Mus musculus Arhgap21 (Rho GTPase-activating protein 21)

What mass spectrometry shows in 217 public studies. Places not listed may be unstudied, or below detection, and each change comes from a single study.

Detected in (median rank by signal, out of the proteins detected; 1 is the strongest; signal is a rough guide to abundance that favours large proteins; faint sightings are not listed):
- MIN6 cells [no. 870 of 8300 (1 study)]
- IMG microglial cells [no. 900 of 7300 (1 study)]
- reticulocytes [no. 600 of 2500 (1 study)]
- thalamus [no. 1200 of 8800 (1 study)]
- J774A.1 cells (Mus musculus with Mycobacterium smegmatis) [no. 300 of 430 (1 study)]
- frontal cortex [no. 1200 of 5400 (2 studies, 850 to 1500)]
- cortical neurons (Mus musculus with West Nile virus) [no. 1300 of 4800 (1 study)]
- cultured hippocampal neurons [no. 1200 of 4400 (1 study)]
- colon epithelial cells [no. 1600 of 7300 (2 studies, 1600 to 1700)]
- prefrontal cortex [no. 1600 of 5600 (4 studies, 1200 to 2400)]
- cortical GFP-negative cells [no. 1400 of 4700 (1 study)]
- B16-F10 cells [no. 2000 of 7400 (1 study)]
- podocytes [no. 2100 of 7400 (1 study)]
- embryo head [no. 2100 of 7400 (1 study)]
- forebrain [no. 2100 of 7600 (1 study)]
- intestinal crypts [no. 1600 of 4100 (1 study)]
- ML-1 cells [no. 2100 of 7000 (1 study)]
- cerebral cortex [no. 2000 of 6500 (10 studies, middle half 1400 to 2500)]
- cortical astrocytes [no. 2000 of 6500 (1 study)]
- olfactory bulb [no. 1800 of 5200 (2 studies)]
- brain [no. 2000 of 5900 (31 studies, middle half 1600 to 2500)]
- cerebellum [no. 2200 of 6000 (7 studies, 1300 to 3800)]
- striatum [no. 2200 of 5700 (7 studies, 800 to 3100)]
- hippocampus [no. 2100 of 4900 (29 studies, middle half 1500 to 2600)]
- hippocampal neurons [no. 2600 of 7300 (2 studies, 2200 to 3000)]
- spinal cord stem cell cultures [no. 2100 of 4900 (1 study)]
- colon epithelium (Mus musculus with Citrobacter rodentium) [no. 2500 of 6300 (1 study)]
- corpus callosum [no. 2300 of 5100 (2 studies, 2300 to 2400)]
- kidney [no. 3000 of 8200 (3 studies, 2800 to 3800)]
- primary myoblasts [no. 2400 of 5000 (2 studies, 2200 to 2600)]
- cortical neurons [no. 2600 of 6000 (5 studies, 620 to 3900)]
- midbrain [no. 2400 of 5100 (1 study)]
- BV-2 cells [no. 2700 of 6100 (2 studies, 2300 to 3100)]
- CGR8 cells [no. 2700 of 6000 (1 study)]
- glomeruli [no. 3400 of 9700 (1 study)]
- Purkinje cells [no. 1800 of 2600 (1 study)]
- primary neurons [no. 3500 of 9200 (1 study)]
- retina [no. 2800 of 5900 (2 studies, 2700 to 2900)]
- dentate gyrus [no. 2600 of 4700 (1 study)]
- heart [no. 2900 of 5900 (4 studies, 2500 to 3200)]
- embryonic cerebral cortex [no. 3100 of 6200 (2 studies, 2700 to 3500)]
- MH22a cells [no. 3200 of 6300 (1 study)]
- blood progenitor cells [no. 3600 of 8300 (1 study)]
- NSC-34 cells [no. 3200 of 6300 (1 study)]
- skeletal muscle [no. 2900 of 5200 (2 studies, 2500 to 3300)]
- N9 microglia [no. 3300 of 6300 (1 study)]
- embryonic stem cells [no. 3500 of 6800 (7 studies, 980 to 4700)]
- nucleus accumbens [no. 3100 of 5400 (1 study)]
- lung [no. 3700 of 7400 (6 studies, 1700 to 5400)]
- hypothalamus [no. 3400 of 6300 (5 studies, 2400 to 3600)]
- cytotoxic T cells [no. 3600 of 6600 (1 study)]
- NIH-3T3 cells [no. 3500 of 6200 (2 studies, 2700 to 4400)]
- neocortex [no. 3200 of 5100 (1 study)]
- mast cells [no. 3700 of 6600 (1 study)]
- nucleus pulposus [no. 3000 of 4300 (1 study)]
- hepatocytes [no. 3900 of 7100 (2 studies, 3600 to 4100)]
- pluripotent stem cells [no. 3900 of 7000 (1 study)]
- E0771 cells [no. 3600 of 6000 (1 study)]
- astrocytes [no. 3900 of 6800 (2 studies, 3600 to 4100)]
- B cells [no. 4100 of 7500 (1 study)]
- spinal cord neural stem cells [no. 3600 of 5400 (1 study)]
- embryonic fibroblasts [no. 4100 of 6900 (9 studies, middle half 3500 to 4600)]
- cancer-associated fibroblasts [no. 3700 of 5500 (1 study)]
- liver [no. 4200 of 7200 (10 studies, middle half 3200 to 4500)]
- spleen [no. 4100 of 6600 (3 studies, 3600 to 4200)]
- LLC cells [no. 3700 of 5500 (1 study)]
- forearm bone [no. 4000 of 6400 (1 study)]
- posterior presomitic mesoderm [no. 4400 of 7400 (1 study)]
- large intestine [no. 4400 of 7300 (1 study)]
- hepatoma cells [no. 4800 of 8600 (1 study)]
- somites [no. 4500 of 7500 (1 study)]
- fibroblasts [no. 4700 of 7900 (1 study)]
- small intestine [no. 4600 of 6900 (1 study)]
- anterior presomitic mesoderm [no. 4800 of 7500 (1 study)]
- lymph node T cells [no. 4600 of 7000 (1 study)]
- T cells [no. 4800 of 7400 (1 study)]
- bone marrow-derived macrophages [no. 5000 of 7800 (1 study)]
- brain endothelial cells [no. 4800 of 7200 (1 study)]
- intestinal epithelial cells [no. 4900 of 7300 (1 study)]
- colon [no. 6100 of 8700 (2 studies, 5200 to 7000)]

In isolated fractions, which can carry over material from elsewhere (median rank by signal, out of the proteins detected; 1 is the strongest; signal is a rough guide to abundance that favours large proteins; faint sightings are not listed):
- cerebral cortex, synaptoneurosomes [no. 530 of 8600 (1 study)]
- brain, membranes [no. 460 of 4300 (2 studies, 440 to 470)]
- hippocampus, synaptosomes [no. 890 of 6400 (2 studies, 500 to 1300)]
- cerebral cortex, synaptosomes [no. 930 of 6400 (2 studies, 530 to 1300)]
- hippocampus, cytosol [no. 1100 of 7800 (1 study)]
- cerebral cortex, cytosol [no. 1200 of 8200 (1 study)]
- brain, synaptoneurosomes [no. 910 of 4300 (1 study)]
- striatum, synaptic membranes [no. 820 of 3000 (1 study)]
- hippocampus, synaptic membranes [no. 860 of 2900 (1 study)]
- pluripotent stem cells, chromatin [no. 1200 of 5600 (1 study)]

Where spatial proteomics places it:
- actin-binding proteins [cortical neurons, primary neurons]
- plasma membrane [liver]

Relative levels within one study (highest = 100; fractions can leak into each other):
- brain 100, kidney 34, liver 31
- brain 100, liver 36, kidney 33
- brain 100, bone marrow 43, lung 40, spleen 40, down to kidney 24

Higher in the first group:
- TLR9 ligand added vs none, in wild-type B cells stimulated with anti-IgM and anti-CD40 [splenic CD23+ B cells from mice, purified and stimulated in vitro]: 1.4× (n=4)
- TLR9 ligand added vs none, in Rock1 knockout B cells stimulated with anti-IgM and anti-CD40 [splenic CD23+ B cells from mice, purified and stimulated in vitro]: 1.4× (n=4)
- aged vs postnatal day 25 [brain of mice]: 2.6× (n=3)
- CD3/CD28 stimulation for 48 h vs not stimulated, Foxk1 knockout [CD8+ T cells from wild-type mice]: quantified only in KO 48 h (n=4)
- C. rodentium-attached vs non-attached cells, wild-type infection at 6 dpi [EpCAM+ colonic epithelial cells sorted from distal colon of C57BL/6 mice]: 1.4× (n=3)
- C. rodentium-attached vs non-attached cells, CRM12 infection at 6 dpi [EpCAM+ colonic epithelial cells sorted from distal colon of C57BL/6 mice]: 1.4× (n=3)
- 2i + LIF medium vs serum + LIF medium [46C mouse embryonic stem cells]: 1.6× (n=2)
- Ube2h conditional knockout (Vav1-Cre) vs wild type [sorted blood reticulocytes of mice]: 1.8× (n=3)
- Maea conditional knockout (Vav1-Cre) vs wild type [sorted blood reticulocytes of mice]: 1.7× (n=2)
- 8 weeks vs 4 weeks of age [spleen of C57BL/6J mice]: 1.7× (n=10)

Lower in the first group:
- Myc knockout vs control [splenic follicular B cells from mice, sorted and activated in culture with anti-IgM and IL-4 for 24 h]: 3× (n=3)
- DSS colitis day 10 vs healthy [decellularized extracellular matrix of colon from mice]: 2.6× (n=5)
- TCR restimulation (4 h) vs unstimulated [cytotoxic CD8+ T cells (CTL) generated in culture from P14 TCR-transgenic mouse lymphocytes]: 21× (n=3)
- day 3 vs day 0 of reprogramming, CYLD-deficient [mouse embryonic fibroblasts and early iPSC colonies during reprogramming with Yamanaka factors]: 1.7× (n=3)
- 120 h vs 0 h [mouse embryonic stem cell-derived gastruloids]: 1.9× (n=3)
- cold (5 °C) vs thermoneutral (30 °C), 3 weeks [liver of male C57BL/6J mice]: 2× (n=8)
- bleomycin-induced fibrosis at day 28 vs healthy day 0 [lung tissue of mice]: 1.6× (n=4)
- IgE, IL-4 and IL-33 vs untreated [cultured primary mouse mast cells]: 1.5× (n=4)
- 24 h 2D culture of primary hepatocytes vs whole liver [primary hepatocytes isolated from liver of adult male C57BL/6NTac mice and 2D-cultured vs liver of adult male C57BL/6NTac mice]: 2× (n=8)
- Mfn2 knockout vs control, at 8 weeks [YFP-high sorted Purkinje neurons of mice]: 1.9× (n=3)
- early diplotene vs late pachytene spermatocytes [sorted male germ cells from mouse testis]: quantified only in Late pachytene (n=3)

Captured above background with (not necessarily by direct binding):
- astrocyte TurboID pull-down vs tdTomato control pull-down, both PBS-injected [streptavidin pull-downs of biotinylated proteins from cortex of adult mice with astrocyte-specific AAV expression]: 3.9× (n=3)
- astrocyte TurboID pull-down vs tdTomato control pull-down, both LPS-injected [streptavidin pull-downs of biotinylated proteins from cortex of adult mice with astrocyte-specific AAV expression]: 4.9× (n=3)
- Arl13b-TurboID vs wild type without TurboID [streptavidin pull-downs of biotinylated proteins from brain of adult mice]: 20× (n=3)
- TH-Cre;Rosa26-TurboID biotinylated-protein pull-down vs wild-type without TurboID [streptavidin pull-downs from brainstem of adult mice]: 2.6× (n=3)
- Advillin-Cre TurboID vs Cre-negative control, both given biotin water [streptavidin pull-downs from L3-L5 dorsal root ganglia of adult mice fed biotin water]: quantified only in TurboID neurons (n=8)
- BirA*-LPP proximity labelling vs BirA* alone [streptavidin pull-downs of biotinylated proteins from mouse im-PSC-C2 pancreatic fibroblasts]: quantified only in LPP bait (n=3)
- BirA*-PDLIM5 proximity labelling vs BirA* control [streptavidin pull-downs of biotinylated proteins from mouse im-PSC-C2 pancreatic fibroblasts]: quantified only in PDLIM5 bait (n=3)
- BirA*-palladin proximity labelling vs BirA* control [streptavidin pull-downs of biotinylated proteins from mouse im-PSC-C2 pancreatic fibroblasts]: quantified only in Palladin bait (n=3)
- BirA*-ponsin proximity labelling vs BirA* alone [streptavidin pull-downs of biotinylated proteins from mouse im-PSC-C2 pancreatic fibroblasts]: quantified only in Ponsin bait (n=3)
- BirA*-TRIP6 proximity labelling vs BirA* alone [streptavidin pull-downs of biotinylated proteins from mouse im-PSC-C2 pancreatic fibroblasts]: quantified only in TRIP6 bait (n=3)
- Advillin-Cre TurboID vs Cre-negative control, both given biotin water [streptavidin pull-downs from plantar paw skin of adult mice fed biotin water]: quantified only in TurboID peripheral terminals (n=9)
- PSD-targeted TurboID vs no TurboID [streptavidin pull-downs from somatosensory cortex of Tlx3-Cre mice (layer 5 IT neurons)]: quantified only in Tlx3 PSD (n=2)
- Anxa1-Cre APEX2 pull-down vs Cre-negative control, Lrrk2 G2019S vehicle [streptavidin pull-downs of APEX2-biotinylated proteins from the striatum of adult mice with Anxa1-Cre-targeted dopamine axons]: 6.5× (n=3)

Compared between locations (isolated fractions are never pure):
- isolated brain endothelial cells vs full brain tissue [Mus musculus]: 12× lower (n=4)
- GFP-positive interneurons vs GFP-negative cells, both sham [Mus musculus]: 2.3× lower (n=6)
- kidney vs brain [Mus musculus]: 3× lower (n=2)
- kidney vs brain [Mus musculus]: 3.1× lower (n=2)
- liver vs brain [Mus musculus]: 3.2× lower (n=2)
- liver vs brain [Mus musculus]: 2.8× lower (n=2)
- nucleus vs whole cell input [mouse neural stem cells]: 1.5× higher (n=4)

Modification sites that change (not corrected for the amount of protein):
- S1090 phosphorylation (Q6DFV3): 4OHT induction of cRAF-ErT2 (2 h) vs non-induced, both with DMSO [Erk1-knockout, Erk2-null mouse embryonic stem cells expressing analogue-sensitive Erk2 Q103A and inducible cRAF-ErT2]: 1.9× higher (n=3)
- S1109 phosphorylation (Q6DFV3): Fgfr2 lacking exon 18 vs full-length Fgfr2 [mouse NMuMG mammary epithelial cells stably expressing the indicated construct]: quantified only in Fgfr2-FL (n=4)
- S1425 phosphorylation (Q6DFV3): ruxolitinib and EPO vs EPO alone, wild-type JAK2 [mouse Ba/F3 pro-B cells expressing JAK2]: 1.9× higher (n=4)
- S1427 phosphorylation (Q6DFV3): EPO vs untreated, wild-type JAK2 [mouse Ba/F3 pro-B cells expressing JAK2]: 1.8× lower (n=4)
- S1427 phosphorylation (Q6DFV3): ruxolitinib and EPO vs EPO alone, wild-type JAK2 [mouse Ba/F3 pro-B cells expressing JAK2]: 1.9× higher (n=4)
- S1502 phosphorylation (Q6DFV3): 72 h of epiblast-like cell induction vs untreated [mouse embryonic stem cells (E14TG2a) differentiated towards epiblast-like cells]: 4.4× higher (n=4)
- S1592 phosphorylation (Q6DFV3): 72 h of epiblast-like cell induction vs untreated [mouse embryonic stem cells (E14TG2a) differentiated towards epiblast-like cells]: 2.3× lower (n=4)
- S1656 phosphorylation (Q6DFV3): enalapril and metoprolol vs saline, in sham-operated mice [left ventricle tissue of adult mice]: 1.8× lower (n=6)
- S1704 phosphorylation (Q6DFV3): pilocarpine-induced status epilepticus vs mock treatment, both 4 h after, diazepam given to both [hippocampus of adult male C57BL/6N mice]: 1.8× lower (n=4)
- S1729 phosphorylation (Q6DFV3): MEK inhibitor vs DMSO [mouse Ba/F3 pro-B cells expressing JAK2 V617F]: quantified only in DMSO (n=4)
- S1848 phosphorylation (Q6DFV3): day 3 vs day 1 after plating, Erk1 R84H [mouse NIH3T3 cell clones stably expressing human Erk1]: 5.8× lower (n=3)
- S1848 phosphorylation (Q6DFV3): BVD-523 vs no inhibitor, Erk1 R84S, day 3 [mouse NIH3T3 cell clones stably expressing human Erk1]: 5.5× lower (n=3)
- S42 phosphorylation (Q6DFV3): 32 °C vs 37 °C, both in 350 mOsm/l medium [quiescent primary lung fibroblasts from mice, grown to confluence in culture]: 1.5× higher (n=2)
- S472 phosphorylation (Q6DFV3): ruxolitinib and EPO vs EPO alone, wild-type JAK2 [mouse Ba/F3 pro-B cells expressing JAK2]: 1.8× higher (n=4)
- S472 phosphorylation (Q6DFV3): HBSS starvation (1 h) vs fed DMEM, in ULK1-re-expressing cells [ULK1/ULK2 double knockout mouse embryonic fibroblasts]: 2× higher (n=5)
- S478 phosphorylation (Q6DFV3): 4OHT induction of cRAF-ErT2 (2 h) vs non-induced, both with DMSO [Erk1-knockout, Erk2-null mouse embryonic stem cells expressing analogue-sensitive Erk2 Q103A and inducible cRAF-ErT2]: 1.5× higher (n=3)
- S610 phosphorylation (Q6DFV3): 1-NM-PP1 vs DMSO pretreatment, both with 4OHT induction [Erk1-knockout, Erk2-null mouse embryonic stem cells expressing analogue-sensitive Erk2 Q103A and inducible cRAF-ErT2]: 1.5× higher (n=3)
- S851 phosphorylation (Q6DFV3): ruxolitinib and EPO vs EPO alone, wild-type JAK2 [mouse Ba/F3 pro-B cells expressing JAK2]: 1.8× lower (n=4)
- S875 phosphorylation (Q6DFV3): low dose SKF vs vehicle [striatum of mice]: quantified only in vehicle (n=4)
- S895 phosphorylation (Q6DFV3): high KCl (56 mM, 5 min) vs low KCl (5.6 mM, 5 min) [cultured hippocampal neurons from mouse embryos (DIV21)]: 2× lower (n=4)
- S914 phosphorylation (Q6DFV3): 4OHT induction of cRAF-ErT2 (2 h) vs non-induced, both with DMSO [Erk1-knockout, Erk2-null mouse embryonic stem cells expressing analogue-sensitive Erk2 Q103A and inducible cRAF-ErT2]: 2.1× higher (n=3)
- S918 phosphorylation (Q6DFV3): insulin stimulation vs no insulin, both untreated [3T3-L1 adipocytes differentiated in culture from fibroblasts]: 1.9× higher (n=4)
- S918 phosphorylation (Q6DFV3): quizartinib (24 h) vs untreated [mouse Ba/F3 cells expressing FLT3-ITD with the insertion in the juxtamembrane domain]: 2× lower (n=4)
- S918 phosphorylation (Q6DFV3): 4OHT induction of cRAF-ErT2 (2 h) vs non-induced, both with DMSO [Erk1-knockout, Erk2-null mouse embryonic stem cells expressing analogue-sensitive Erk2 Q103A and inducible cRAF-ErT2]: 2.4× higher (n=3)
- S918 phosphorylation (Q6DFV3): BVD-523 vs no inhibitor, Erk1 R84S, day 3 [mouse NIH3T3 cell clones stably expressing human Erk1]: 2.5× lower (n=3)
- S918 phosphorylation (Q6DFV3): Fgfr2 lacking exon 18 vs full-length Fgfr2 [mouse NMuMG mammary epithelial cells stably expressing the indicated construct]: 1.6× higher (n=4)
- T1622 and/or S1624 phosphorylation (Q6DFV3): JAK2 V617F vs wild-type JAK2, both untreated [mouse Ba/F3 pro-B cells expressing JAK2]: 2× higher (n=4)
- T1902 and/or S1906 phosphorylation (Q6DFV3): 30 min of epiblast-like cell induction vs untreated [mouse embryonic stem cells (E14TG2a) differentiated towards epiblast-like cells]: 3.9× higher (n=4)
- T1902 and/or S1906 phosphorylation (Q6DFV3): 1 h of epiblast-like cell induction vs untreated [mouse embryonic stem cells (E14TG2a) differentiated towards epiblast-like cells]: 3.6× higher (n=4)
- Y883 phosphorylation (Q6DFV3): 4OHT induction of cRAF-ErT2 (2 h) vs non-induced, both with DMSO [Erk1-knockout, Erk2-null mouse embryonic stem cells expressing analogue-sensitive Erk2 Q103A and inducible cRAF-ErT2]: 1.8× higher (n=3)